Proteins of cells isolated from the pelvis of naive mice [1-435 of 6100]

The pelvic bone of saline-perfused mice was cleared of muscle and connective tissue, cut into small pieces and filtered to release marrow cells. The pelvis is a flat bone with active blood-forming marrow and serves as a comparison for the skull.

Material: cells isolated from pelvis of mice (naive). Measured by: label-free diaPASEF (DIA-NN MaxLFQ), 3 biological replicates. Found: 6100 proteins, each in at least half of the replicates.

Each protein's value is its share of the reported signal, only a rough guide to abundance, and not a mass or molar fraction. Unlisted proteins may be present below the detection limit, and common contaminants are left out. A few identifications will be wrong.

Histone H2B type 1-A (H2bc1/H2bc21): 3.2%
Beta-globin (Hbb-bs): 3%
Histone H3.3C (H3-5/H3c1/H3c2/…): 2.3%
Neutrophilic granule protein (Ngp): 2.1%
Hemoglobin subunit alpha (Hba): 2%
Histone H4 (H4c1): 1.7%
Histone H2B type 1-H (H2bc9/H2bc4): 1.2%
Histone H1.2 (H1-2/H1-4/H1-1/…): 1.1%
Albumin (Alb): 1%
Actin, cytoplasmic 1 (Actb/Actg1): 0.9%
Protein S100-A9 (S100a9): 0.74%
Histone H1.5 (H1-5): 0.7%
Chitinase-like protein 3 (Chil3): 0.63%
Hemoglobin subunit beta-1 (Hbb-b1): 0.6%
Ubiquitin-ribosomal protein eS31 fusion protein (Rps27a): 0.52%
Peptidyl-prolyl cis-trans isomerase A (Ppia): 0.49%
Cofilin-1 (Cfl1): 0.48%
Lactotransferrin (Ltf): 0.45%
Carbonic anhydrase 2 (Ca2): 0.4%
Histone H1.4 (H1-4): 0.4%
Alpha-2-HS-glycoprotein (Ahsg): 0.36%
Tubulin alpha-1A chain (Tuba1a): 0.36%
Histone H2B type 2-E (H2bc21): 0.35%
Heat shock cognate 71 kDa protein (Hspa8): 0.34%
Vimentin (Vim): 0.33%
Annexin A1 (Anxa1): 0.33%
Calreticulin (Calr): 0.32%
High mobility group protein B2 (Hmgb2): 0.32%
Histone H2A type 2-C (H2ac20/H2aj): 0.31%
Myosin-9 (Myh9): 0.3%
Peroxiredoxin-5, mitochondrial (Prdx5): 0.29%
ATP synthase F(1) complex catalytic subunit beta, mitochondrial (Atp5f1b): 0.29%
Heterogeneous nuclear ribonucleoproteins A2/B1 (Hnrnpa2b1): 0.29%
Pyruvate kinase PKM (Pkm): 0.29%
Peroxiredoxin-2 (Prdx2): 0.28%
Coactosin-like protein (Cotl1): 0.28%
ATPase inhibitor, mitochondrial (Atp5if1): 0.27%
10 kDa heat shock protein, mitochondrial (Hspe1): 0.27%
Calmodulin-1 (Calm1/Calm2/Calm3): 0.27%
Transketolase (Tkt): 0.27%
ATP synthase F(1) complex subunit alpha, mitochondrial (Atp5f1a): 0.27%
Profilin-1 (Pfn1): 0.26%
Coronin-1A (Coro1a): 0.25%
Ferritin light chain 1 (Ftl1): 0.25%
Superoxide dismutase [Cu-Zn] (Sod1): 0.24%
Thioredoxin (Txn): 0.24%
Plastin-2 (Lcp1): 0.23%
Neutrophil gelatinase-associated lipocalin (Lcn2): 0.23%
Alpha-hemoglobin-stabilizing protein (Ahsp): 0.23%
Glyceraldehyde-3-phosphate dehydrogenase (Gapdh): 0.22%
Elongation factor 1-alpha 1 (Eef1a1): 0.21%
14-3-3 protein zeta/delta (Ywhaz): 0.21%
Carbonic anhydrase 1 (Ca1): 0.21%
Myeloperoxidase (Mpo): 0.21%
Protein disulfide-isomerase A3 (Pdia3): 0.2%
Tropomyosin beta chain (Tpm2): 0.2%
High mobility group protein B1 (Hmgb1): 0.2%
Heat shock protein HSP 90-beta (Hsp90ab1): 0.2%
Flavin reductase (NADPH) (Blvrb): 0.19%
Myosin light polypeptide 6 (Myl6): 0.19%
Creatine kinase M-type (Ckm): 0.19%
Inter-alpha-trypsin inhibitor heavy chain H2 (Itih2): 0.19%
AHNAK nucleoprotein (desmoyokin) (Ahnak): 0.19%
Endoplasmin (Hsp90b1): 0.18%
Ras-related C3 botulinum toxin substrate 3 (Rac3/Rac1/Rac2): 0.18%
Rho GDP-dissociation inhibitor 2 (Arhgdib): 0.18%
Aldehyde dehydrogenase, mitochondrial (Aldh2): 0.17%
Histone H2A.Z (H2az1/H2az2): 0.17%
Alpha-enolase (Eno1): 0.17%
Myosin regulatory light chain 12B (Myl12b): 0.17%
Hemicentin-1 (Hmcn1): 0.16%
Galectin-1 (Lgals1): 0.16%
Protein disulfide-isomerase (P4hb): 0.16%
Lamin-B1 (Lmnb1): 0.16%
Heterogeneous nuclear ribonucleoprotein K (Hnrnpk): 0.16%
Apolipoprotein A-I (Apoa1): 0.16%
Nucleolin (Ncl): 0.16%
Myosin regulatory light chain 11 (Myl11): 0.16%
Large ribosomal subunit protein P2 (Rplp2): 0.15%
Rho GTPase-activating protein 10 (Arhgap10): 0.15%
Tropomyosin alpha-1 chain (Tpm1): 0.15%
Endoplasmic reticulum chaperone BiP (Hspa5): 0.15%
Small ribosomal subunit protein eS21 (Rps21): 0.15%
Filamin-A (Flna): 0.15%
Kinesin heavy chain isoform 5C (Kif5c): 0.15%
Cathelicidin antimicrobial peptide (Camp): 0.15%
Fructose-bisphosphate aldolase A (Aldoa): 0.14%
Malate dehydrogenase, cytoplasmic (Mdh1): 0.14%
Ferritin heavy chain (Fth1): 0.14%
Tropomyosin alpha-3 chain (Tpm3): 0.14%
Heterogeneous nuclear ribonucleoprotein U (Hnrnpu): 0.14%
Myosin-3 (Myh3/Myh8/Myh6/…): 0.14%
Heat shock protein HSP 90-alpha (Hsp90aa1): 0.14%
Murinoglobulin-1 (Mug1): 0.14%
Tax1-binding protein 1 homolog (Tax1bp1): 0.14%
Peroxiredoxin-6 (Prdx6): 0.14%
Eukaryotic translation initiation factor 5A-1 (Eif5a): 0.14%
Ephrin type-A receptor 4 (Epha4): 0.14%, detected in 2 of 3
Microtubule-associated protein 1B (Map1b): 0.13%
CD177 antigen (Cd177): 0.13%
Nucleophosmin (Npm1): 0.13%
Small ribosomal subunit protein uS10 (Rps20): 0.13%
Protein S100-A8 (S100a8): 0.13%
Cytochrome c oxidase subunit 5A, mitochondrial (Cox5a): 0.13%
L-lactate dehydrogenase A chain (Ldha): 0.13%
Elongation factor 2 (Eef2): 0.13%
Large ribosomal subunit protein uL11 (Rpl12): 0.13%
Myeloblastin (Prtn3): 0.12%
Parvalbumin alpha (Pvalb): 0.12%
Annexin A5 (Anxa5): 0.12%
Small ribosomal subunit protein eS19 (Rps19): 0.12%
Haptoglobin (Hp): 0.12%
Peptidoglycan recognition protein 1 (Pglyrp1): 0.12%
Epiplakin (Eppk1): 0.12%
Cytochrome c oxidase subunit 4 isoform 1, mitochondrial (Cox4i1): 0.12%
Kelch domain-containing protein 8A (Klhdc8a): 0.12%
60 kDa heat shock protein, mitochondrial (Hspd1): 0.11%
Peroxiredoxin-1 (Prdx1): 0.11%
Triosephosphate isomerase (Tpi1): 0.11%
Macrophage migration inhibitory factor (Mif): 0.11%
Ras-related protein Rap-1A (Rap1a/Rap1b): 0.11%
Cytochrome c oxidase subunit 6C (Cox6c): 0.11%
Small ribosomal subunit protein uS13 (Rps18): 0.11%
Transitional endoplasmic reticulum ATPase (Vcp): 0.11%
Actin-related protein 2/3 complex subunit 3 (Arpc3): 0.11%
Myosin, heavy polypeptide 13, skeletal muscle (Myh13): 0.11%
Leukocyte elastase inhibitor A (Serpinb1a): 0.11%
Angiopoietin-related protein 1 (Angptl1): 0.1%
Protein S100-A6 (S100a6): 0.1%
Integrin beta-5 (Itgb5): 0.1%
6-phosphogluconate dehydrogenase, decarboxylating (Pgd): 0.1%
Troponin T, fast skeletal muscle (Tnnt3): 0.099%
Myosin-8 (Myh8/Myh4/Myh1): 0.097%
SH3 domain-binding glutamic acid-rich-like protein 3 (Sh3bgrl3): 0.097%
Integrin beta-2 (Itgb2): 0.097%
Tubulin alpha-4A chain (Tuba4a): 0.096%
Poly(rC)-binding protein 1 (Pcbp1): 0.096%
Gelsolin (Gsn): 0.096%
Myosin-4 (Myh4): 0.093%
Complement C3 (C3): 0.091%
Matrix metalloproteinase-9 (Mmp9): 0.09%
Actin, alpha skeletal muscle (Acta1): 0.09%
GTP-binding nuclear protein Ran (Ran): 0.089%
Protein PTHB1 (Bbs9): 0.089%
Chloride intracellular channel protein 1 (Clic1): 0.088%
Heterogeneous nuclear ribonucleoprotein A/B (Hnrnpab): 0.088%
Translocon-associated protein subunit alpha (Ssr1): 0.087%
Phosphoglycerate kinase 1 (Pgk1): 0.087%
Calnexin (Canx): 0.087%
Elongation factor 1-delta (Eef1d): 0.087%
Band 3 anion transport protein (Slc4a1): 0.086%
Glucose-6-phosphate isomerase (Gpi): 0.086%
Ras-related C3 botulinum toxin substrate 2 (Rac2): 0.086%
14-3-3 protein beta/alpha (Ywhab): 0.086%
Moesin (Msn): 0.086%
Proliferating cell nuclear antigen (Pcna): 0.085%
Peptidyl-prolyl cis-trans isomerase B (Ppib): 0.085%
Parkinson disease protein 7 homolog (Park7): 0.085%
Annexin A3 (Anxa3): 0.084%
Small ribosomal subunit protein eS25 (Rps25): 0.084%
Cathepsin B (Ctsb): 0.084%
RNA-binding protein FUS (Fus): 0.083%
Stathmin (Stmn1): 0.083%
Neutrophil elastase (Elane): 0.083%
Costars family protein ABRACL (Abracl): 0.083%
Intermembrane lipid transfer protein VPS13C (Vps13c): 0.083%
Eosinophil peroxidase (Epx): 0.082%
Malate dehydrogenase, mitochondrial (Mdh2): 0.082%
Beta-enolase (Eno3): 0.082%
Proteasome activator complex subunit 1 (Psme1): 0.082%
Neutrophil collagenase (Mmp8): 0.082%
14-3-3 protein sigma (Sfn): 0.082%
Large ribosomal subunit protein uL10 (Rplp0): 0.082%
Serine/arginine-rich splicing factor 2 (Srsf2): 0.082%
Myosin-7B (Myh7b/Myh3/Myh8/…): 0.08%
Transmembrane channel-like protein 5 (Tmc5): 0.08%
Glutathione S-transferase Mu 1 (Gstm1): 0.08%
Antithrombin-III (Serpinc1): 0.079%
ADP/ATP translocase 2 (Slc25a5): 0.079%
Barrier-to-autointegration factor (Banf1): 0.079%
Leukotriene A-4 hydrolase (Lta4h): 0.078%
Small ribosomal subunit protein eS12 (Rps12): 0.078%
Talin-1 (Tln1): 0.078%
Aconitate hydratase, mitochondrial (Aco2): 0.077%
Hematopoietic lineage cell-specific protein (Hcls1): 0.077%
Heterogeneous nuclear ribonucleoprotein A3 (Hnrnpa3): 0.077%
Ubiquitin-conjugating enzyme E2 variant 1 (Ube2v1/Ube2v2): 0.077%
Probable ATP-dependent RNA helicase DDX5 (Ddx5): 0.076%
Heterogeneous nuclear ribonucleoprotein D0 (Hnrnpd): 0.075%
Tropomyosin 3, related sequence 7 (Tpm3-rs7): 0.075%
Tubulin alpha-3 chain (Tuba3a/Tuba4a/Tuba8): 0.075%
Histone H2AX (H2ax/H2ac21): 0.075%
Large ribosomal subunit protein eL19 (Rpl19): 0.075%
ATPase family gene 2 protein homolog A (Afg2a): 0.075%
Nucleoside diphosphate kinase A (Nme1/Nme2): 0.074%
Myosin-1 (Myh1): 0.073%
Transaldolase (Taldo1): 0.073%
Alpha-2-macroglobulin-P (A2m): 0.072%
Glucose-6-phosphate 1-dehydrogenase X (G6pdx): 0.071%
Large ribosomal subunit protein uL18 (Rpl5): 0.071%
Cytochrome c oxidase subunit 2 (Mtco2): 0.071%
Maestro heat-like repeat family member 6 (Mroh6): 0.071%
Citrate synthase, mitochondrial (Cs): 0.07%
Prosaposin (Psap): 0.07%
Large ribosomal subunit protein eL38 (Rpl38): 0.07%
Stress-induced-phosphoprotein 1 (Stip1): 0.069%
Delta(14)-sterol reductase LBR (Lbr): 0.069%
Transgelin-2 (Tagln2): 0.069%
Annexin A2 (Anxa2): 0.069%
Large ribosomal subunit protein uL24 (Rpl26): 0.068%
Coiled-coil domain-containing protein 50 (Ccdc50): 0.067%
Large ribosomal subunit protein uL22 (Rpl17): 0.067%
Beta-actin-like protein 2 (Actbl2): 0.067%
Lysosome-associated membrane glycoprotein 2 (Lamp2): 0.067%
Heat shock protein 75 kDa, mitochondrial (Trap1): 0.067%
WD repeat-containing protein 1 (Wdr1): 0.066%
Histone-binding protein RBBP4 (Rbbp4/Rbbp7): 0.066%
Rho-related GTP-binding protein RhoC (Rhoc/Rhoa): 0.066%
Glutathione peroxidase 1 (Gpx1): 0.066%
Proliferation-associated protein 2G4 (Pa2g4): 0.066%
Cathepsin G (Ctsg): 0.065%
Protein SET (Set): 0.065%
Ubiquitin-conjugating enzyme E2 N (Ube2n): 0.065%
14-3-3 protein epsilon (Ywhae): 0.064%
Small ribosomal subunit protein uS2 (Rpsa): 0.064%
ATP-binding cassette sub-family B member 6 (Abcb6): 0.064%
Small ribosomal subunit protein eS28 (Rps28): 0.064%
Cytoskeleton-associated protein 4 (Ckap4): 0.063%
Thioredoxin-dependent peroxide reductase, mitochondrial (Prdx3): 0.063%
Heterogeneous nuclear ribonucleoprotein F (Hnrnpf): 0.063%
Small ribosomal subunit protein eS8 (Rps8): 0.063%
CYFIP-related Rac1 interactor B (Cyrib): 0.062%
Small ribosomal subunit protein RACK1 (Rack1): 0.062%
Ras-related protein Rab-11B (Rab11b): 0.062%
Elongation factor 1-beta (Eef1b): 0.062%
Transthyretin (Ttr): 0.062%
Small ribosomal subunit protein eS10 (Rps10): 0.061%
Collagen alpha-1(I) chain (Col1a1): 0.061%
Adenylyl cyclase-associated protein 1 (Cap1): 0.061%
Clathrin heavy chain 1 (Cltc): 0.061%
Large ribosomal subunit protein uL2 (Rpl8): 0.061%
Low molecular weight phosphotyrosine protein phosphatase (Acp1): 0.061%
Calsequestrin-1 (Casq1): 0.06%
Small ribosomal subunit protein eS4 (Rps4x): 0.06%
Ubiquitin-conjugating enzyme E2 L3 (Ube2l3): 0.06%
Nexilin (Nexn): 0.06%
Sorcin (Sri): 0.059%
Annexin A6 (Anxa6): 0.059%
Clathrin light chain A (Clta): 0.059%
Alpha-actinin-4 (Actn4): 0.058%
Rho-related GTP-binding protein RhoG (Rhog): 0.058%
Copper transport protein ATOX1 (Atox1): 0.058%
Rho guanine nucleotide exchange factor (GEF) 11 (Arhgef11): 0.058%
Cytochrome b5 (Cyb5a): 0.058%
Polyadenylate-binding protein 1 (Pabpc1): 0.057%
Small ribosomal subunit protein uS3 (Rps3): 0.057%
Actin-related protein 2/3 complex subunit 5 (Arpc5): 0.057%
Adenosine 5'-monophosphoramidase HINT1 (Hint1): 0.057%
Cell division control protein 42 homolog (Cdc42): 0.057%
UMP-CMP kinase (Cmpk1): 0.057%
ATP-dependent RNA helicase DDX39A (Ddx39a/Ddx39b): 0.056%
Nectin-4 (Nectin4): 0.056%
Prothymosin alpha (Ptma): 0.056%
Early endosome antigen 1 (Eea1): 0.056%
Interferon-induced protein with tetratricopeptide repeats 1B-like 2 (Ifit1bl2): 0.056%
Galectin-3 (Lgals3): 0.056%
Far upstream element-binding protein 2 (Khsrp): 0.056%
Capping protein, Arp2/3 and myosin-I linker protein 2 (Carmil2): 0.055%
Resistin-like gamma (Retnlg): 0.055%
Guanine deaminase (Gda): 0.054%
Cytochrome c oxidase subunit 6B1 (Cox6b1): 0.054%
Elongation factor 1-gamma (Eef1g): 0.054%
Dihydrolipoyllysine-residue succinyltransferase component of 2-oxoglutarate dehydrogenase complex, mitochondrial (Dlst): 0.054%
Fanconi anemia group A protein homolog (Fanca): 0.054%
Cytochrome b-c1 complex subunit 7 (Uqcrb): 0.054%
Echinoderm microtubule-associated protein-like 6 (Eml6): 0.053%
SUMO-conjugating enzyme UBC9 (Ube2i): 0.053%
Serine/arginine-rich splicing factor 3 (Srsf3): 0.053%
Cysteine-rich protein 1 (Crip1): 0.053%
Small ribosomal subunit protein uS11 (Rps14): 0.053%
Serine/arginine-rich splicing factor 1 (Srsf1): 0.053%
Trifunctional enzyme subunit beta, mitochondrial (Hadhb): 0.052%
Carbonic anhydrase 3 (Ca3): 0.052%
Heterogeneous nuclear ribonucleoprotein M (Hnrnpm): 0.052%
Non-selective voltage-gated ion channel VDAC1 (Vdac1): 0.052%
Cytochrome c1, heme protein, mitochondrial (Cyc1): 0.051%
SUN domain-containing protein 2 (Sun2): 0.051%
Phosphatidylethanolamine-binding protein 1 (Pebp1): 0.051%
Echinoderm microtubule-associated protein-like 5 (Eml5): 0.051%
ADP/ATP translocase 1 (Slc25a4): 0.051%
Inter alpha-trypsin inhibitor, heavy chain 4 (Itih4): 0.051%
Small ribosomal subunit protein eS1 (Rps3a): 0.051%
Cytochrome c oxidase subunit NDUFA4 (Ndufa4): 0.05%
Stress-70 protein, mitochondrial (Hspa9): 0.05%
Tubulin beta-5 chain (Tubb5): 0.05%
Large ribosomal subunit protein uL1 (Rpl10a): 0.05%
Ras-related protein Rab-35 (Rab35): 0.05%
Adenylate kinase isoenzyme 1 (Ak1): 0.05%
Leukocyte elastase inhibitor B (Serpinb1b/Serpinb1a): 0.05%
Cathepsin E (Ctse): 0.049%
Nucleoside diphosphate kinase B (Nme2): 0.049%
Acyl-CoA-binding protein (Dbi): 0.049%
Purine nucleoside phosphorylase (Pnp): 0.049%
Bridge-like lipid transfer protein family member 2 (Bltp2): 0.049%
Androglobin (Adgb): 0.049%, detected in 2 of 3
Nuclear autoantigenic sperm protein (Nasp): 0.048%
Isocitrate dehydrogenase [NADP], mitochondrial (Idh2): 0.048%
Glutamine amidotransferase-like class 1 domain-containing protein 1 (Gatd1): 0.048%
Serine/arginine repetitive matrix protein 2 (Srrm2): 0.048%
DBF4-type zinc finger-containing protein 2 homolog (Zdbf2): 0.048%
Acidic leucine-rich nuclear phosphoprotein 32 family member B (Anp32b): 0.048%
Phosphoglycerate mutase 1 (Pgam1): 0.048%
Destrin (Dstn): 0.048%
Rho GDP-dissociation inhibitor 1 (Arhgdia): 0.048%
Ubiquitin-associated domain-containing protein 2 (Ubac2): 0.048%
Protein disulfide-isomerase A6 (Pdia6): 0.048%
Heterogeneous nuclear ribonucleoprotein A1 (Hnrnpa1): 0.048%
Integrin alpha-M (Itgam): 0.047%
Ras GTPase-activating-like protein IQGAP1 (Iqgap1): 0.047%
Lactoylglutathione lyase (Glo1): 0.047%
Spectrin alpha chain, erythrocytic 1 (Spta1): 0.046%
Ubiquitin-like modifier-activating enzyme 1 Y (Uba1y/Uba1): 0.046%
Cytochrome c oxidase subunit 5B, mitochondrial (Cox5b): 0.046%
Arachidonate 5-lipoxygenase-activating protein (Alox5ap): 0.046%
Fructose-bisphosphate aldolase (Aldoart2): 0.046%
6-phosphogluconolactonase (Pgls): 0.046%
Adenylate kinase 2, mitochondrial (Ak2): 0.046%
Ezrin (Ezr): 0.046%
MAGE family member E2 (Magee2): 0.045%
Cathepsin Z (Ctsz): 0.045%
Synapsin-2 (Syn2): 0.045%
Vinculin (Vcl): 0.045%
Porphobilinogen deaminase (Hmbs): 0.044%
Fatty acid-binding protein 5 (Fabp5): 0.044%
Protein S100-A4 (S100a4): 0.044%
Isocitrate dehydrogenase [NAD] subunit alpha, mitochondrial (Idh3a): 0.044%
Large ribosomal subunit protein eL13 (Rpl13): 0.044%
Large ribosomal subunit protein eL6 (Rpl6): 0.044%
Translation machinery-associated protein 7 (Tma7): 0.044%
Serine/threonine-protein kinase 33 (Stk33): 0.044%
Lamina-associated polypeptide 2, isoforms alpha/zeta (Tmpo): 0.043%
Non-selective voltage-gated ion channel VDAC2 (Vdac2): 0.043%
Protein dpy-30 homolog (Dpy30): 0.043%
SAP domain-containing ribonucleoprotein (Sarnp): 0.043%
Glucosidase 2 subunit beta (Prkcsh): 0.043%
Cytochrome b-c1 complex subunit 1, mitochondrial (Uqcrc1): 0.043%
Transferrin receptor protein 1 (Tfrc): 0.043%
Small ribosomal subunit protein eS6 (Rps6): 0.042%
Ras-related protein Rab-7a (Rab7a): 0.042%
Toll-like receptor 6 (Tlr6): 0.042%
Isocitrate dehydrogenase [NADP] cytoplasmic (Idh1): 0.042%
Aspartate aminotransferase, mitochondrial (Got2): 0.042%
Vesicle-associated membrane protein-associated protein A (Vapa): 0.042%
Nuclear pore complex protein Nup85 (Nup85): 0.041%
Receptor-type tyrosine-protein phosphatase C (Ptprc): 0.041%
Dolichyl-diphosphooligosaccharide--protein glycosyltransferase 48 kDa subunit (Ddost): 0.041%
Pyruvate dehydrogenase E1 component subunit alpha, somatic form, mitochondrial (Pdha1): 0.041%
Sterol carrier protein 2 (Scp2): 0.041%
Sarcoplasmic/endoplasmic reticulum calcium ATPase 1 (Atp2a1): 0.041%
Kinase D-interacting substrate 220 (Kidins220): 0.041%
ATP synthase peripheral stalk subunit d, mitochondrial (Atp5pd): 0.041%
Heterogeneous nuclear ribonucleoprotein Q (Syncrip): 0.04%
Heterogeneous nuclear ribonucleoproteins C1/C2 (Hnrnpc): 0.04%
DnaJ homolog subfamily C member 25 (Dnajc25): 0.04%
Tyrosine-protein phosphatase non-receptor type 6 (Ptpn6): 0.04%
Ran-specific GTPase-activating protein (Ranbp1): 0.04%
Small ribosomal subunit protein uS17 (Rps11): 0.04%
Small ribosomal subunit protein uS4 (Rps9): 0.039%
Cytochrome b-c1 complex subunit 6, mitochondrial (Uqcrh): 0.039%
T-complex protein 1 subunit beta (Cct2): 0.039%
Large ribosomal subunit protein eL31 (Rpl31): 0.039%
Vacuolar fusion protein MON1 homolog A (Mon1a): 0.039%
3-ketoacyl-CoA thiolase, mitochondrial (Acaa2): 0.039%
Prohibitin 1 (Phb1): 0.039%
Eosinophil cationic protein 1 (Ear1): 0.039%
Rootletin (Crocc): 0.039%
Glucose-6-phosphate 1-dehydrogenase 2 (G6pd2/G6pdx): 0.039%
Cytochrome b-c1 complex subunit 8 (Uqcrq): 0.039%
Cathepsin D (Ctsd): 0.039%
Afamin (Afm): 0.038%
Thioredoxin-like protein 1 (Txnl1): 0.038%
Ras-related protein Rab-33B (Rab33b): 0.038%
Actin-related protein 2/3 complex subunit 2 (Arpc2): 0.038%
Prelamin-A/C (Lmna): 0.038%
Large ribosomal subunit protein eL22 (Rpl22): 0.038%
Myosin-11 (Myh11): 0.038%
ATP synthase peripheral stalk subunit F6, mitochondrial (Atp5pf): 0.038%
Protein S100-A11 (S100a11): 0.038%
EF-hand domain-containing protein D2 (Efhd2): 0.038%
THO complex subunit 4 (Alyref): 0.037%
Aspartate--tRNA ligase, cytoplasmic (Dars1): 0.037%
Actin-related protein 3 (Actr3): 0.037%
Splicing factor, proline- and glutamine-rich (Sfpq): 0.037%
D-dopachrome decarboxylase (Ddt): 0.037%
T-complex protein 1 subunit delta (Cct4): 0.037%
Cytochrome b-c1 complex subunit Rieske, mitochondrial (Uqcrfs1): 0.037%
Long-chain specific acyl-CoA dehydrogenase, mitochondrial (Acadl): 0.037%
Basigin (Bsg): 0.037%
Spectrin beta chain, erythrocytic (Sptb): 0.037%
Ras-related protein Rab-27A (Rab27a): 0.036%
Ras-related protein Rab-15 (Rab15): 0.036%
Macrosialin (Cd68): 0.036%
Myosin-6 (Myh6/Myh7): 0.036%
Core histone macro-H2A.1 (Macroh2a1): 0.036%
CD44 antigen (Cd44): 0.036%
Transmembrane emp24 domain-containing protein 9 (Tmed9): 0.036%
Small ribosomal subunit protein uS15 (Rps13): 0.036%
Neutrophil cytosol factor 1 (Ncf1): 0.036%
Serine/arginine-rich splicing factor 7 (Srsf7): 0.036%
Proteasome subunit alpha type-1 (Psma1): 0.036%
Aquaporin-1 (Aqp1): 0.035%
Protein CREG1 (Creg1): 0.035%
Connector enhancer of kinase suppressor of ras 3 (Cnksr3): 0.035%
Fumarate hydratase, mitochondrial (Fh): 0.035%
Electron transfer flavoprotein subunit beta (Etfb): 0.035%
Beta-hexosaminidase subunit beta (Hexb): 0.035%
Acidic leucine-rich nuclear phosphoprotein 32 family member A (Anp32a): 0.035%
Nascent polypeptide-associated complex subunit alpha, muscle-specific form (Naca): 0.035%
Rab GDP dissociation inhibitor beta (Gdi2): 0.035%
Myosin-2 (Myh2): 0.035%
Glutamate dehydrogenase 1, mitochondrial (Glud1): 0.035%
Actin-related protein 2/3 complex subunit 1B (Arpc1b): 0.035%
Lamin-B2 (Lmnb2): 0.035%
Bifunctional purine biosynthesis protein ATIC (Atic): 0.034%
Dihydrolipoyl dehydrogenase, mitochondrial (Dld): 0.034%
Dihydrolipoyllysine-residue acetyltransferase component of pyruvate dehydrogenase complex, mitochondrial (Dlat): 0.034%
Trifunctional enzyme subunit alpha, mitochondrial (Hadha): 0.034%
Importin subunit beta-1 (Kpnb1): 0.034%
Actin-related protein 2/3 complex subunit 4 (Arpc4): 0.034%
Cadherin EGF LAG seven-pass G-type receptor 2 (Celsr2): 0.034%
Large ribosomal subunit protein eL18 (Rpl18): 0.034%
Cytochrome c oxidase subunit 7A2, mitochondrial (Cox7a2): 0.034%
Protein RCC2 (Rcc2): 0.034%
Mast cell protease-11 (Prss34): 0.034%
Leucine-rich HEV glycoprotein (Lrg1): 0.033%

Haemoglobins and neutrophil proteins such as neutrophilic granule protein, S100-A9 and lactotransferrin rank high, typical of marrow.